## Dickkopf-related protein 2 (Dkk2), Mus musculus

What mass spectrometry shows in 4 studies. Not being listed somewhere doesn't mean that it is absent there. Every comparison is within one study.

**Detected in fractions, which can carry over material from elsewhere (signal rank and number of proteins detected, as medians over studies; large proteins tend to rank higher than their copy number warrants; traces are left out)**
• dermal fibroblasts, extracellular matrix; rank 6 of 250 (1 study)
• 9091 pancreatic cancer cells, culture medium; rank 600 of 2700 (1 study)

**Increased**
• mouse EPP2 pancreatic cancer cells with doxycycline-induced Cas9 | 50 nM rapamycin (40 h) vs DMSO in control cells | 2.6-fold (n=5)
• mouse EPP2 pancreatic cancer cells with doxycycline-induced Cas9 | 50 nM rapamycin (40 h) vs DMSO in Ctu1 knockout cells | 1.9-fold (n=5)
• mouse EPP2 pancreatic cancer cells with doxycycline-induced Cas9 | 50 nM rapamycin (40 h) vs DMSO in Elp3 knockout cells | 1.9-fold (n=5)

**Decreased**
• secreted proteins in concentrated culture supernatant of mouse 9091 pancreatic cancer cells | trametinib plus nintedanib (3 days) vs untreated | 7.3-fold (n=3)
• secreted proteins in concentrated culture supernatant of mouse 9091 pancreatic cancer cells | trametinib plus nintedanib (7 days) vs untreated | 7.7-fold (n=3)

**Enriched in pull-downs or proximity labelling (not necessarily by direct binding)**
• anti-HA pull-downs from immortalized mouse embryonic fibroblasts | LysoTag lysosome IP vs mock IP, wild-type VPS35 | 8-fold (n=6)